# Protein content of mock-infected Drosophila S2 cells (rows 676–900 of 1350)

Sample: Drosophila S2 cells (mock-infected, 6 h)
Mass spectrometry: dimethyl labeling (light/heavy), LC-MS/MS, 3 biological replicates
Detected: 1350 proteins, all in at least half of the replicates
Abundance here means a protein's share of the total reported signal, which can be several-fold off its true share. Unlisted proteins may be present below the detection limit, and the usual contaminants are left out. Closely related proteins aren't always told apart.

Map60 (LD02709p): 140 ppm; Hmgs (Hydroxymethylglutaryl-CoA synthase): 140 ppm; ps (RNA-binding protein Pasilla): 140 ppm; AIMP1 (AaRS-interacting multifunctional protein 1): 140 ppm; BEST:GH11240 (Bifunctional purine biosynthesis protein ATIC): 140 ppm; Hsp26 (Heat shock protein 26): 140 ppm; GstD5 (Glutathione S-transferase D5): 140 ppm; beta-PheRS (Phenylalanine--tRNA ligase beta subunit): 140 ppm; PDCD-5 (GEO07442p1): 140 ppm; dgt2 (Augmin complex subunit dgt2): 140 ppm; Cpsf5 (Cleavage and polyadenylation specificity factor subunit 5): 140 ppm; trsn (Translin): 140 ppm; Sil1 (Nucleotide exchange factor Sil1): 140 ppm; Pp1-87B/Pp1-13C (Serine/threonine-protein phosphatase alpha-2 isoform): 140 ppm; CG9112 (Reticulocalbin-3): 140 ppm; Rop (Protein ROP): 140 ppm; VhaSFD (V-type proton ATPase subunit H): 140 ppm; Dlc90F (Dynein light chain Tctex-type): 140 ppm; Vps26 (Vacuolar protein sorting-associated protein 26): 140 ppm; Arc42 (Short-chain specific acyl-CoA dehydrogenase, mitochondrial): 140 ppm; AIMP2 (Probable aminoacyl tRNA synthase complex-interacting multifunctional protein 2): 140 ppm.
Glo1 (Lactoylglutathione lyase): 130 ppm; Arp1 (Actin-related protein 1): 130 ppm; DnaJ-1 (DnaJ protein homolog 1): 130 ppm; Uba5 (Ubiquitin-like modifier-activating enzyme 5): 130 ppm; ATPsyndelta (ATP synthase F(1) complex subunit delta, mitochondrial): 130 ppm; Mcm7 (DNA replication licensing factor Mcm7): 130 ppm; Dmel\CG10418 (U6 snRNA-associated Sm-like protein LSm2): 130 ppm; Nrd1 (FI23714p1): 130 ppm; Chro (Chromator, isoform A): 130 ppm; p38b (Mitogen-activated protein kinase p38b): 130 ppm; SrpRalpha (Signal recognition particle receptor subunit alpha homolog): 130 ppm; Men-b (Malic enzyme): 130 ppm; EloC (Elongin-C): 130 ppm; Psat (Phosphoserine aminotransferase): 130 ppm; kst (Karst, isoform A): 130 ppm; bur (GMP synthase (glutamine-hydrolyzing)): 130 ppm; Dhpr (Dihydropteridine reductase): 130 ppm; Dmel\CG2915 (Zinc carboxypeptidase A 1): 130 ppm; Dmel\CG1532 (Uncharacterized protein, isoform A): 120 ppm; Set (Protein SET): 120 ppm; Nsf2 (Vesicle-fusing ATPase 2): 120 ppm.
Nup50 (Nuclear pore complex protein Nup50): 120 ppm; Cortactin (Cortactin, isoform A): 120 ppm; endos (Endosulfine, isoform A): 120 ppm; SkpA (GEO01111p1): 120 ppm; Dmel\CG10527 (Farnesoic acid O-methyl transferase domain-containing protein): 120 ppm; sle (Protein slender lobes): 120 ppm; rush (Pleckstrin homology domain-containing family F member 1 homolog): 120 ppm; Klp61F (Kinesin-like protein Klp61F): 120 ppm; SmD2 (Probable small nuclear ribonucleoprotein Sm D2): 120 ppm; Nop10 (H/ACA ribonucleoprotein complex subunit 3): 120 ppm; Dmel\CG9330 (ATP-binding cassette sub-family F member 3): 120 ppm; nocte (No circadian temperature entrainment, isoform D): 120 ppm; mts (Serine/threonine-protein phosphatase PP2A): 120 ppm; Elp4 (Elongator complex protein 4): 120 ppm; Sec13 (Protein SEC13 homolog): 120 ppm; CG5721 (Armadillo repeat-containing protein 6 homolog): 120 ppm; Obp99a (General odorant-binding protein 99a): 110 ppm; TfIIS (Transcription elongation factor S-II): 110 ppm; ND-ACP (Acyl carrier protein, mitochondrial): 110 ppm; CG8891 (Inosine triphosphate pyrophosphatase): 110 ppm; Ssrp (FACT complex subunit Ssrp1): 110 ppm.
rngo (AT13091p): 110 ppm; Sucb (Succinyl-CoA ligase subunit beta): 110 ppm; Dmel\CG10565 (LD23875p): 110 ppm; Mi-2 (Chromodomain-helicase-DNA-binding protein Mi-2 homolog): 110 ppm; r (Multifunctional protein r): 110 ppm; CIAPIN1 (Anamorsin homolog): 110 ppm; ALiX (ALG-2 interacting protein X): 110 ppm; tzn (hydroxyacylglutathione hydrolase): 110 ppm; SmE (Probable small nuclear ribonucleoprotein E): 110 ppm; mgr (Prefoldin subunit 3): 110 ppm; cindr (CIN85 and CD2AP related, isoform C): 110 ppm; HmgZ (High mobility group protein Z): 110 ppm; RanBP3 (LD02979p): 110 ppm; Ldh (L-lactate dehydrogenase): 110 ppm; nesd (Protein nessun dorma): 110 ppm; robl (Dynein light chain roadblock): 110 ppm; Ciz1 (Ciz1 zinc finger protein, isoform A): 110 ppm; U2af50 (Splicing factor U2AF 50 kDa subunit): 110 ppm; kek4 (KEKKON4): 100 ppm; Srp14 (Signal recognition particle 14 kDa protein): 100 ppm; Rab6 (Ras-related protein Rab6): 100 ppm.
Ote (Otefin): 100 ppm; Vps29 (Vacuolar protein sorting-associated protein 29): 100 ppm; mre11 (Double-strand break repair protein): 100 ppm; Pfdn1 (GEO07746p1): 100 ppm; Brr2 (U5 small nuclear ribonucleoprotein 200 kDa helicase): 100 ppm; PhLP2 (Phosducin-like protein 2): 100 ppm; Ts (Thymidylate synthase): 100 ppm; drk (Growth factor receptor-bound protein 2): 100 ppm; CG5033 (Ribosome biogenesis protein BOP1 homolog): 100 ppm; msn (non-specific serine/threonine protein kinase): 100 ppm; r-l (Uridine 5'-monophosphate synthase): 100 ppm; Ilk (Integrin linked kinase, isoform A): 100 ppm; Cyfip (Cytoplasmic FMR1-interacting protein): 100 ppm; TSG101 (Tumor suppressor protein 101): 100 ppm; mtSSB (Single-stranded DNA-binding protein, mitochondrial): 99 ppm; Dmel\CG1902 (SD04017p): 99 ppm; CSN4 (COP9 signalosome complex subunit 4): 99 ppm; Saf-B (Scaffold attachment factor B, isoform B): 99 ppm; Klc (Kinesin light chain): 98 ppm; GstE3 (FI01423p): 98 ppm; Acat1 (Acetyl-CoA acetyltransferase 1, isoform A): 98 ppm.
CG13364 (Translation machinery-associated protein 7 homolog): 98 ppm; tsu (RNA-binding protein 8A): 97 ppm; Snx3 (Sorting nexin-3): 97 ppm; Dmel\CG8003 (LD35289p): 95 ppm; Bap55 (Brahma associated protein 55kD): 95 ppm; Cbp80 (Nuclear cap-binding protein subunit 1): 95 ppm; cDIP (Common Dpr-interacting protein): 94 ppm; CSN3 (COP9 signalosome complex subunit 3): 93 ppm; Ipo9 (Importin-9): 93 ppm; nito (RNA-binding protein spenito): 93 ppm; CG13096 (Ribosomal L1 domain-containing protein CG13096): 93 ppm; Dmel\CG8149 (LD31448p): 92 ppm; Ubc10 (Ubiquitin-conjugating enzyme E2-18 kDa): 91 ppm; Tina-1 (Troponin C-akin-1 protein): 90 ppm; Hibch (3-hydroxyisobutyryl-CoA hydrolase, mitochondrial): 90 ppm; Adi1 (Acireductone dioxygenase): 90 ppm; PPP4R2r (Serine/threonine-protein phosphatase 4 regulatory subunit 2): 90 ppm; coro (Coronin): 89 ppm; Dmel\CG4849 (116 kDa U5 small nuclear ribonucleoprotein component): 88 ppm; nclb (Periodic tryptophan protein 1 homolog): 87 ppm; Srlp (LP03547p): 87 ppm.
Dmel\CG12909 (CG12909 protein): 86 ppm; MAP1A (Methionine aminopeptidase 1): 86 ppm; Dsp1 (High mobility group protein DSP1): 85 ppm; Ssb-c31a (RNA polymerase II transcriptional coactivator): 85 ppm; CkIIbeta (Casein kinase II subunit beta): 85 ppm; Nup62 (Nuclear pore glycoprotein p62): 85 ppm; CG6724 (Ribosome biogenesis protein WDR12 homolog): 85 ppm; CG5356 (U6 snRNA-associated Sm-like protein LSm4): 85 ppm; Gdh (Glutamate dehydrogenase, mitochondrial): 84 ppm; Dmel\CG9344 (U6 snRNA-associated Sm-like protein LSm6): 83 ppm; AspRS-m (Aspartyl-tRNA synthetase, mitochondrial, isoform A): 83 ppm; zetaCOP (Coatomer subunit zeta): 83 ppm; Idh3g (Isocitrate dehydrogenase (NAD(+)) 3 non-catalytic subunit gamma, isoform C): 82 ppm; SNRPG (Probable small nuclear ribonucleoprotein G): 82 ppm; snf (U1 small nuclear ribonucleoprotein A): 82 ppm; Acn (Acinus, isoform A): 81 ppm; mEFTs (Elongation factor Ts, mitochondrial): 80 ppm; l(1)G0020 (RNA cytidine acetyltransferase): 78 ppm; RfC38 (Replication factor C subunit 3): 78 ppm; Hsp27 (Heat shock protein 27): 77 ppm; RpS24 (40S ribosomal protein S24): 77 ppm.
ArfGAP3 (ADP-ribosylation factor GTPase activating protein 3, isoform E): 76 ppm; CG6693 (J domain-containing protein CG6693): 76 ppm; strat (Guanine nucleotide exchange factor MSS4 homolog): 76 ppm; Rho1 (Ras-like GTP-binding protein Rho1): 75 ppm; Coprox (Oxygen-dependent coproporphyrinogen-III oxidase): 75 ppm; SMC2 (Structural maintenance of chromosomes protein): 75 ppm; Spt5 (Transcription elongation factor SPT5): 75 ppm; vimar (GTPase-GDP dissociation stimulator vimar): 75 ppm; ced-6 (PTB domain-containing adapter protein ced-6): 74 ppm; glu (Structural maintenance of chromosomes protein): 74 ppm; UQCR-C2 (AT02348p): 73 ppm; Actn (Alpha-actinin, sarcomeric): 73 ppm; snRNP-U1-70K (U1 small nuclear ribonucleoprotein 70 kDa): 73 ppm; CG2396 (FI03455p): 73 ppm; Dmel\CG12321 (Proteasome assembly chaperone 2): 73 ppm; PAPLA1 (Phosphatidic acid phospholipase A1, isoform B): 72 ppm; dMEMO (Protein MEMO1): 72 ppm; Rox8 (Rox8, isoform B): 72 ppm; Slik (Sterile20-like kinase, isoform F): 72 ppm; CalpB (Calpain-B): 71 ppm; AIMP3 (AaRS-interacting multifunctional protein 3): 71 ppm.
Uev1A (GEO06356p1): 71 ppm; Dmel\CG8839 (LD05247p): 71 ppm; x16 (Serine/arginine-rich splicing factor x16): 70 ppm; Frl (Formin-like protein): 70 ppm; LSm1 (U6 snRNA-associated Sm-like protein LSm1): 70 ppm; tral (Trailer hitch, isoform E): 69 ppm; Mkk4 (mitogen-activated protein kinase kinase): 69 ppm; hfw (Protein halfway): 69 ppm; Dmel\CG7878 (RNA helicase): 69 ppm; Dmel\CG7519 (Uncharacterized protein, isoform B): 68 ppm; Vps4 (vesicle-fusing ATPase): 68 ppm; Usp7 (Ubiquitin carboxyl-terminal hydrolase 7): 68 ppm; tacc (Transforming acidic coiled-coil protein, isoform E): 68 ppm; Dmel\CG8778 (SD19268p): 68 ppm; Dmel\CG14434 (CG14434-PA): 68 ppm; Elp5 (Elongator complex protein 5): 68 ppm; Atpalpha (Sodium/potassium-transporting ATPase subunit alpha): 67 ppm; Zpr1 (Zinc finger protein ZPR1): 67 ppm; ics (Ras suppressor protein 1): 67 ppm; Iswi (Chromatin-remodeling complex ATPase chain Iswi): 67 ppm; Dmel\CG31548 (Ketoreductase domain-containing protein): 67 ppm.
cer (Crammer): 67 ppm; Dmel\CG9953 (Serine protease K12H4.7): 67 ppm; eIF1A (Eukaryotic translation initiation factor 4C): 67 ppm; Sgt1 (CG9617 protein): 66 ppm; Naprt (Nicotinate phosphoribosyltransferase): 66 ppm; CSN5 (COP9 signalosome complex subunit 5): 66 ppm; Drp1 (dynamin GTPase): 65 ppm; lap (Phosphatidylinositol-binding clathrin assembly protein LAP): 65 ppm; Plap (Phospholipase A2 activator protein, isoform A): 64 ppm; mad2 (Mitotic spindle assembly checkpoint protein MAD2A): 64 ppm; stai (RH02809p): 64 ppm; Vha13 (V-type proton ATPase subunit G): 63 ppm; FeCh (Ferrochelatase, mitochondrial): 63 ppm; Adk2 (Adenosine kinase): 63 ppm; dHYPK (GEO07882p1): 63 ppm; Vta1 (Vacuolar protein sorting-associated protein VTA1 homolog): 63 ppm; Spn55B (SD11922p): 63 ppm; Rrp5 (rRNA biogenesis protein RRP5): 63 ppm; ras (Inosine-5'-monophosphate dehydrogenase): 63 ppm; AGO2 (Protein argonaute-2): 62 ppm; Apl (Apollo, isoform B): 62 ppm.
Arpc5 (Actin-related protein 2/3 complex subunit 5): 62 ppm; Grx5 (Glutaredoxin-related protein 5, mitochondrial): 62 ppm; Fnta (Protein farnesyltransferase/geranylgeranyltransferase type-1 subunit alpha): 62 ppm; Cul4 (Cullin-4A): 61 ppm; Ctps (CTP synthase): 61 ppm; Polr2E (DNA-directed RNA polymerases I, II, and III subunit RPABC1): 61 ppm; Mfe2 (Peroxisomal multifunctional enzyme type 2): 61 ppm; Ge-1 (Enhancer of mRNA-decapping protein 4 homolog): 60 ppm; Polr2L (DNA-directed RNA polymerases I, II, and III subunit RPABC5): 60 ppm; Rab2 (Ras-related protein Rab-2): 60 ppm; tws (Protein phosphatase PP2A 55 kDa regulatory subunit): 60 ppm; CG8810 (GEO02273p1): 60 ppm; Cnx99A (Calnexin 99A, isoform A): 59 ppm; Atx2 (Ataxin-2 homolog): 59 ppm; Mecr (Enoyl-[acyl-carrier-protein] reductase, mitochondrial): 59 ppm.